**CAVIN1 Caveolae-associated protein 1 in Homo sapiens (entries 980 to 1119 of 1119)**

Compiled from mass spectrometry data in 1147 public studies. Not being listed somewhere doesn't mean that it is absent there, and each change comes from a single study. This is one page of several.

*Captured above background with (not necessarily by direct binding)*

* anti-menin immunoprecipitation from human Hs 578T cells; anti-menin IP vs beads without antibody: 6× (n=3)
* GFP-Trap pull-downs from human hTERT-RPE1 cells stably expressing GFP-WDFY2 vs GFP-Trap pull-downs from human hTERT-RPE1 cells stably expressing GFP; GFP-WDFY2 pull-down vs GFP alone: 7.6× (n=3)
* anti-GFP pull-downs from human MDA-MB-231 breast cancer cells stably expressing GFP or GFP-PRICKLE1; GFP-PRICKLE1 pull-down vs GFP alone: 4.2× (n=2)
* anti-GFP pull-downs from human MDA-MB-231 cells expressing SRSF7-GFP vs anti-GFP pull-downs from human MDA-MB-231 cells expressing GFP; SRSF7-GFP pull-down vs GFP alone, both with DMSO-free untreated cells: 4.5× (n=4)
* anti-FLAG pull-downs from human MDA-MB-231 cells; SpCas9-Flag pull-down vs empty-vector control pull-down: 8× (n=3)
* streptavidin pull-downs of biotinylated proteins from human MRC-5/hTERT lung fibroblasts expressing TurboID fusions; TYK2-TurboID vs TurboID-GFP-NES, no IFN-α2: 2.8× (n=3)
* streptavidin pull-downs of biotinylated proteins from human MRC-5/hTERT lung fibroblasts expressing TurboID fusions; TYK2-TurboID vs TurboID-GFP-NES, both with IFN-α2 for 20 min: 2.7× (n=3)
* streptavidin pull-downs of biotinylated proteins from human MRC-5/hTERT lung fibroblasts expressing TurboID fusions; TYK2-TurboID vs TurboID-GFP-NES, both with IFN-α2 for 120 min: 3× (n=3)
* streptavidin pull-downs from patient-derived glioblastoma culture U3047MG; endocytosed biotinylated capture vs control capture, hypoxia: quantified only in Endocytosed hypoxia (n=3)
* streptavidin pull-downs of biotinylated proteins from human RKO cells expressing TurboID-TRIM52 vs streptavidin pull-downs of biotinylated proteins from human RKO cells expressing TurboID-EGFP; TurboID-TRIM52 pull-down vs TurboID-EGFP pull-down, both untreated: quantified only in TRIM52 untreated (n=3)
* Ni-NTA pull-downs of RAD18-TULIP2 ubiquitin conjugates from human RPE1 TP53-knockout cells; wild-type RAD18-TULIP2 vs DeltaGG RAD18-TULIP2, in BRCA1 knockout cells, after UV: quantified only in BRCA1KO wild-type UV (n=4)
* anti-GFP nanobody pull-downs from nuclear extracts of human U2OS cells; YFP-PML pull-down vs wild-type control pull-down, both untreated: 3.3× (n=4)
* anti-GFP pull-downs from human U2OS cells; GFP-TPX2 pull-down vs GFP alone: quantified only in GFP-TPX2 (n=3)
* anti-ARID1A co-immunoprecipitations from human UROtsa urothelial cells; ARID1A antibody pull-down vs IgG control: 2.9× (n=3)
* streptavidin pull-downs of biotin-phenol-labeled proteins from human UW228 medulloblastoma cells expressing FRS2 fusions; FRS2-APEX2 pull-down vs FRS2-mNeonGreen no-APEX control, in serum-free medium: 2.6× (n=3)

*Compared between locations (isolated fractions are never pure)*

* Homo sapiens; embryonal carcinoma cells vs foreskin fibroblasts: 7.8× lower (n=3)
* Homo sapiens A549 cells; late vs early endosomes, infected without amphotericin B: 2.7× lower (n=3)
* Homo sapiens extracellular vesicles; adipocyte-fraction EVs vs stromal vascular fraction EVs: 230× higher (n=11)
* Homo sapiens; primary adipocytes vs stromal vascular fraction: 4.2× higher (n=7)
* guanidine-HCl extracts of thoracic aortic aneurysm tissue from patients; anion exchange late peak vs protein extract: 1.8× higher (n=3)
* guanidine-HCl extracts of thoracic aortic aneurysm tissue from patients; anion exchange early peak vs protein extract: 3.5× higher (n=3)
* Homo sapiens culture medium; CAF secretome vs colorectal cancer cell secretome: 1.8× higher (n=9)
* Homo sapiens; cancer-associated fibroblasts vs cancer cell lines: 4.3× higher (n=3)
* cortical brain tissue of healthy adult humans; isolated cerebral vessels vs bulk cortical tissue: 36× higher (n=4)
* Homo sapiens; cultured fibroblasts vs cultured keratinocytes: 2.5× higher (n=5)
* Homo sapiens; embryonic stem cells vs foreskin fibroblasts: quantified only in Fibroblasts (n=3)
* laser-capture microdissected formalin-fixed lung tissue from humans; epithelium overlying fibroblastic foci vs IPF alveoli: 8.8× lower (n=11)
* Homo sapiens; fibroblasts vs embryonic stem cells: 8.5× higher (n=3)
* Homo sapiens; fibroblasts vs iPSCs: 18× higher (n=3)
* Homo sapiens; foreskin fibroblasts vs H9 embryonic stem cells: 7.6× higher (n=3)
* Homo sapiens; foreskin fibroblasts vs HS980 embryonic stem cells: 6.3× higher (n=3)
* Homo sapiens foreskin fibroblasts; nuclear vs cytoplasmic fraction, mock-infected: 10× higher (n=3)
* Homo sapiens; tumor cell regions vs cancer-associated fibroblast regions: 8.2× lower (n=3)
* Homo sapiens HBMEC/ciB cells; plasma membrane vs crude membrane in HBMEC/ciB cells: 1.6× higher (n=3)
* Homo sapiens hCMEC/D3 cells; plasma membrane vs crude membrane in hCMEC/D3 cells: 1.8× higher (n=3)
* Homo sapiens; immortalized HCMEC/D3 cells vs primary HBMVEC: 2.5× lower (n=3)
* Homo sapiens; HCT116 vs HCT15 cells, both with BSA vehicle: 5.6× higher (n=6)
* Homo sapiens; HepG2 cells vs PH5CH hepatocytes: 21× lower (n=3)
* Homo sapiens; HLE cells vs PH5CH hepatocytes: 2.3× higher (n=3)
* Homo sapiens; HUVECs vs iPSCs: 190× higher (n=3)
* Homo sapiens; hiPS cells vs HEK293 cells, both carrying inducible KRAB-dCas9: 9.5× higher (n=3)
* Homo sapiens; KURAMOCHI vs OVSAHO cells: 3.1× higher (n=6)
* Homo sapiens; KURAMOCHI vs NIHOVCAR3 cells: 1.8× higher (n=6)
* Homo sapiens; KURAMOCHI vs CAOV3 cells: 2.3× higher (n=6)
* extracellular vesicles from human MDA-MB-231 breast cancer cells; MoVes vs small EVs: 1.6× higher (n=3)
* Homo sapiens; stroma vs tumor epithelium: 8.3× higher (n=15)
* Homo sapiens; skull vs pelvis: 3.1× higher (n=15)
* Homo sapiens; skull vs vertebra: 2.1× higher (n=15)
* Homo sapiens; tumor cell compartment vs stroma compartment, primary tumor: 22× lower (n=12)
* human SW620 colorectal cancer cells; small membrane-bound remnants vs cell lysate: quantified only in SW620 lysate (n=3)
* Homo sapiens; fibroblast-like synoviocytes vs mesenchymal stromal cells: 1.6× higher (n=5)
* Homo sapiens trophectoderm stem cells; extracellular vesicles vs whole cell lysate: 1.9× lower (n=6)
* Homo sapiens; whole adipose tissue vs stromal vascular fraction: 3× higher (n=7)

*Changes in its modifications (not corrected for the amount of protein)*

* K161 ubiquitylation (GlyGly on lysine) (Q6NZI2): left atrial appendage tissue of patients undergoing cardiac valve surgery; atrial fibrillation vs sinus rhythm: 1.7× higher (n=3)
* K165 ubiquitylation (GlyGly on lysine) (Q6NZI2): left atrial appendage tissue of patients undergoing cardiac valve surgery; atrial fibrillation vs sinus rhythm: 1.5× higher (n=3)
* K326 acetylation (Q6NZI2): human HAP1 cells; MS-275 (3 µM, 24 h) vs untreated: 1.6× higher (n=3)
* K326 acetylation (Q6NZI2): human HAP1 cells; HDAC3 knockout with catalytically inactive HDAC3 vs wild type: 1.5× higher (n=3)
* S118 phosphorylation (Q6NZI2): human 59M ovarian cancer cells; CT45 siRNA vs control siRNA, untreated: 1.6× lower (n=4)
* S118 phosphorylation (Q6NZI2): human OVCAR5 ovarian cancer cells; cisplatin for 24 h vs untreated, V5-CT45 cells: 4.4× lower (n=4)
* S118 phosphorylation (Q6NZI2): human retinal pigment epithelial cells; USP7 inhibitor (4 h) vs untreated: 1.5× higher (n=2)
* S118 phosphorylation (Q6NZI2): human retinal pigment epithelial cells; okadaic acid vs untreated: 2.1× higher (n=3)
* S127 phosphorylation (Q6NZI2): human retinal pigment epithelial cells; USP7 inhibitor (4 h) vs untreated: 1.5× lower (n=2)
* S127 phosphorylation (Q6NZI2): human retinal pigment epithelial cells; okadaic acid vs untreated: 2× higher (n=3)
* S167 phosphorylation (Q6NZI2): human 59M ovarian cancer cells; CT45 siRNA vs control siRNA, carboplatin: 2.3× lower (n=4)
* S167 phosphorylation (Q6NZI2): human HaCaT cells; 10% serum (10 min) vs untreated: 1.9× higher (n=4)
* S167 phosphorylation (Q6NZI2): human HCT116 cells; Salmonella infection for 2 h vs 30 min: 1.6× lower (n=3)
* S167 phosphorylation (Q6NZI2): human hepatocellular carcinoma cells, phosphopeptide-enriched; glucagon vs vehicle: quantified only in glucagon (n=4)
* S167 phosphorylation (Q6NZI2): human HMEC-1 microvascular endothelial cells; calcium ionophore-derived EVs (30 min) vs PBS: 1.9× higher (n=3)
* S167 phosphorylation (Q6NZI2): human MIA PaCa-2 cells; 10% serum (10 min) vs untreated: 1.6× higher (n=4)
* S167 phosphorylation (Q6NZI2): human OVCAR5 ovarian cancer cells; cisplatin for 24 h vs untreated, V5 control cells: 2.8× lower (n=4)
* S167 phosphorylation (Q6NZI2): human OVCAR5 ovarian cancer cells; cisplatin for 24 h vs untreated, V5-CT45 cells: 3.7× lower (n=4)
* S167 phosphorylation (Q6NZI2): human retinal pigment epithelial cells; USP7 inhibitor (2 h) vs untreated: 1.3× higher (n=3)
* S167 phosphorylation (Q6NZI2): human retinal pigment epithelial cells; okadaic acid vs untreated: 1.4× higher (n=3)
* S167 phosphorylation (Q6NZI2): differentiated human SGBS adipocytes at day 12 vs human SGBS preadipocytes; differentiated adipocytes (solvent) vs preadipocytes: 3.4× lower (n=4)
* S167 phosphorylation (Q6NZI2): human skin-derived mast cells cultured from skin; SCF (30 min) vs untreated: 2× higher (n=3)
* S167 phosphorylation (Q6NZI2): human skin-derived mast cells cultured from foreskin tissue; SCF (30 min) vs untreated: 2× higher (n=3)
* S167 phosphorylation (Q6NZI2): human SW-480 colorectal adenocarcinoma cells; LB-100 (4 µM, 12 h) vs untreated: 1.7× higher (n=4)
* S169 phosphorylation (Q6NZI2): human SW-480 colorectal adenocarcinoma cells; LB-100 (4 µM, 12 h) vs untreated: 2.3× higher (n=4)
* S171 and/or S175 phosphorylation (Q6NZI2): human HCT116 cells; Salmonella infection (30 min) vs uninfected: 2.2× lower (n=3)
* S171 and/or S175 phosphorylation (Q6NZI2): human HCT116 cells; Salmonella infection (2 h) vs uninfected: 3.4× lower (n=3)
* S171 and/or S175 phosphorylation (Q6NZI2): human HCT116 cells; Salmonella infection for 2 h vs 30 min: 1.6× lower (n=3)
* S171 and/or S175 phosphorylation (Q6NZI2): human OVCAR5 ovarian cancer cells; cisplatin for 24 h vs untreated, V5-CT45 cells: quantified only in CT45 cisplatin 24h (n=4)
* S175 phosphorylation (Q6NZI2): differentiated human SGBS adipocytes at day 12; 2 µM rosiglitazone vs solvent control: 2.6× higher (n=4)
* S202 phosphorylation (Q6NZI2): human 5637 bladder cancer cells; hypoxia and glucose deprivation vs normoxia and glucose-replete: quantified only in 5637 normoxia (n=3)
* S202 phosphorylation (Q6NZI2): differentiated human SGBS adipocytes at day 12; 2 µM rosiglitazone vs solvent control: 1.7× higher (n=4)
* S202 phosphorylation (Q6NZI2): differentiated human SGBS adipocytes at day 12 vs human SGBS preadipocytes; differentiated adipocytes (solvent) vs preadipocytes: 2× higher (n=4)
* S202 and/or S203 phosphorylation (Q6NZI2): human OVCAR5 ovarian cancer cells; cisplatin for 24 h vs untreated, V5 control cells: 3.4× higher (n=4)
* S202 and/or S203 phosphorylation (Q6NZI2): human OVCAR5 ovarian cancer cells; cisplatin for 24 h vs untreated, V5-CT45 cells: 4.9× higher (n=4)
* S202 and/or S203 phosphorylation (Q6NZI2): human retinal pigment epithelial cells; okadaic acid vs untreated: 1.4× lower (n=3)
* S203 phosphorylation (Q6NZI2): human 5637 bladder cancer cells; hypoxia and glucose deprivation vs normoxia and glucose-replete: quantified only in 5637 normoxia (n=3)
* S203 phosphorylation (Q6NZI2): differentiated human SGBS adipocytes at day 12; 2 µM rosiglitazone vs solvent control: 1.7× higher (n=4)
* S203 phosphorylation (Q6NZI2): differentiated human SGBS adipocytes at day 12 vs human SGBS preadipocytes; differentiated adipocytes (solvent) vs preadipocytes: 2× higher (n=4)
* S237 phosphorylation (Q6NZI2): human OVCAR-8 ovarian cancer cells; brigatinib (2.5 µM, 1 h) vs untreated: 2.4× lower (n=3)
* S237 phosphorylation (Q6NZI2): human OVCAR-8 ovarian cancer cells; brigatinib (2.5 µM, 24 h) vs untreated: 2.1× lower (n=3)
* S300 phosphorylation (Q6NZI2): human ACHN kidney cancer cells with RICTOR shRNA vs human ACHN kidney cancer cells with scrambled shRNA; RICTOR shRNA vs scrambled shRNA, both not irradiated: 2.1× lower (n=4)
* S300 phosphorylation (Q6NZI2): human HaCaT cells; 10% serum (10 min) vs untreated: 1.8× higher (n=4)
* S300 phosphorylation (Q6NZI2): human foreskin fibroblast HFF-1 cells; monkeypox virus infection (12 h) vs mock: 4.9× higher (n=5)
* S300 phosphorylation (Q6NZI2): human foreskin fibroblast HFF-1 cells; monkeypox virus infection (24 h) vs mock: 1.6× higher (n=5)
* S300 phosphorylation (Q6NZI2): human MDA-MB-231 breast cancer cells; 500 nM HSND80 (4 h) vs DMSO: 1.9× lower (n=4)
* S300 phosphorylation (Q6NZI2): human OVCAR5 ovarian cancer cells; cisplatin for 24 h vs untreated, V5-CT45 cells: 2.1× lower (n=4)
* S300 phosphorylation (Q6NZI2): differentiated human SGBS adipocytes at day 12; 2 µM rosiglitazone vs solvent control: 2.2× higher (n=4)
* S36 phosphorylation (Q6NZI2): human OVCAR5 ovarian cancer cells; cisplatin for 24 h vs untreated, V5-CT45 cells: 2.4× higher (n=4)
* S36 phosphorylation (Q6NZI2): differentiated human SGBS adipocytes at day 12; 2 µM rosiglitazone vs solvent control: 1.5× higher (n=4)
* S365 phosphorylation (Q6NZI2): human 59M ovarian cancer cells; CT45 siRNA vs control siRNA, untreated: 2.5× lower (n=4)
* S365 phosphorylation (Q6NZI2): human MIA PaCa-2 pancreatic cancer cells; MRTX1257 (24 h) vs DMSO: 1.4× higher (n=4)
* S365 phosphorylation (Q6NZI2): human retinal pigment epithelial cells; USP7 inhibitor (2 h) vs untreated: 1.5× lower (n=3)
* S365 phosphorylation (Q6NZI2): human retinal pigment epithelial cells; USP7 inhibitor (4 h) vs untreated: 2.1× lower (n=2)
* S365 phosphorylation (Q6NZI2): human retinal pigment epithelial cells; okadaic acid vs untreated: 2.6× lower (n=3)
* S365 phosphorylation (Q6NZI2): differentiated human SGBS adipocytes at day 12; 2 µM rosiglitazone vs solvent control: 1.5× higher (n=4)
* S365 phosphorylation (Q6NZI2): human SW837 colorectal cancer cells; MRTX1257 (72 h) vs DMSO: 2× higher (n=4)
* S365 and/or S366 phosphorylation (Q6NZI2): human OVCAR5 ovarian cancer cells; cisplatin for 24 h vs untreated, V5-CT45 cells: 2.1× higher (n=4)
* S366 phosphorylation (Q6NZI2): human cardiac myocytes (HCM) in culture; 10% serum (10 min) vs untreated: 2.4× lower (n=4)
* S366 phosphorylation (Q6NZI2): human retinal pigment epithelial cells; USP7 inhibitor (2 h) vs untreated: 1.4× lower (n=3)
* S366 phosphorylation (Q6NZI2): human retinal pigment epithelial cells; USP7 inhibitor (4 h) vs untreated: 1.8× lower (n=2)
* S366 phosphorylation (Q6NZI2): human retinal pigment epithelial cells; okadaic acid vs untreated: 2.3× lower (n=3)
* S366 phosphorylation (Q6NZI2): differentiated human SGBS adipocytes at day 12 vs human SGBS preadipocytes; differentiated adipocytes (solvent) vs preadipocytes: 12× higher (n=4)
* S366 phosphorylation (Q6NZI2): human SU-DHL-4 cells; additional 10% serum (10 min) vs untreated: 8.7× lower (n=4)
* S379 phosphorylation (Q6NZI2): differentiated human SGBS adipocytes at day 12; 2 µM rosiglitazone vs solvent control: 1.6× higher (n=4)
* S379 phosphorylation (Q6NZI2): differentiated human SGBS adipocytes at day 12 vs human SGBS preadipocytes; differentiated adipocytes (solvent) vs preadipocytes: 7.5× higher (n=4)
* S387 phosphorylation (Q6NZI2): differentiated human SGBS adipocytes at day 12 vs human SGBS preadipocytes; differentiated adipocytes (solvent) vs preadipocytes: 6.4× higher (n=4)
* S389 phosphorylation (Q6NZI2): human retinal pigment epithelial cells; USP7 inhibitor (2 h) vs untreated: 1.3× lower (n=3)
* S389 phosphorylation (Q6NZI2): human retinal pigment epithelial cells; USP7 inhibitor (4 h) vs untreated: 1.7× lower (n=2)
* S389 phosphorylation (Q6NZI2): human retinal pigment epithelial cells; okadaic acid vs untreated: 1.9× lower (n=3)
* S389 phosphorylation (Q6NZI2): differentiated human SGBS adipocytes at day 12 vs human SGBS preadipocytes; differentiated adipocytes (solvent) vs preadipocytes: 6.8× higher (n=4)
* S40 phosphorylation (Q6NZI2): differentiated human SGBS adipocytes at day 12; 2 µM rosiglitazone vs solvent control: 1.8× higher (n=4)
* S40 phosphorylation (Q6NZI2): differentiated human SGBS adipocytes at day 12 vs human SGBS preadipocytes; differentiated adipocytes (solvent) vs preadipocytes: 3.1× higher (n=4)
* T269 phosphorylation (Q6NZI2): human PANC-1 pancreatic carcinoma cells; vvDD-IL2 vaccinia virus infection vs mock: 2× higher (n=4)
* T269 phosphorylation (Q6NZI2): human retinal pigment epithelial cells; okadaic acid vs untreated: 2.4× higher (n=3)
* T279 phosphorylation (Q6NZI2): human ML-1 cells; 10% serum (10 min) vs untreated: 2.5× lower (n=4)
* T279 phosphorylation (Q6NZI2): human PANC-1 pancreatic carcinoma cells; vvDD-IL2 vaccinia virus infection vs mock: 1.6× lower (n=4)
* T302 phosphorylation (Q6NZI2): human NCI-H358 lung cancer cells; MRTX1257 (24 h) vs DMSO: 1.3× lower (n=4)
* T302 phosphorylation (Q6NZI2): human HMEC-1 microvascular endothelial cells; cardiac progenitor cell EVs (30 min) vs PBS: 1.7× higher (n=3)
* T302 phosphorylation (Q6NZI2): human MIA PaCa-2 pancreatic cancer cells; MRTX1257 (24 h) vs DMSO: 1.8× lower (n=4)
* T302 phosphorylation (Q6NZI2): human PANC-1 pancreatic carcinoma cells; vvDD-IL2 vaccinia virus infection vs mock: 1.8× lower (n=4)
* T302 phosphorylation (Q6NZI2): differentiated human SGBS adipocytes at day 12; 2 µM rosiglitazone vs solvent control: 2.1× higher (n=4)
* T376 phosphorylation (Q6NZI2): human retinal pigment epithelial cells; USP7 inhibitor (2 h) vs untreated: 1.6× lower (n=3)
* T376 phosphorylation (Q6NZI2): human retinal pigment epithelial cells; USP7 inhibitor (4 h) vs untreated: 2.4× lower (n=2)
* T376 phosphorylation (Q6NZI2): human retinal pigment epithelial cells; okadaic acid vs untreated: 3.5× lower (n=3)
* Y308 phosphorylation (Q6NZI2): human H1975 lung adenocarcinoma cells; osimertinib-resistant AZR4 vs sensitive parental, both DMSO-treated: 2× lower (n=3)
* Y308 phosphorylation (Q6NZI2): human JMSU1 bladder cancer cells; erdafitinib-resistant vs parental: 8.9× higher (n=3)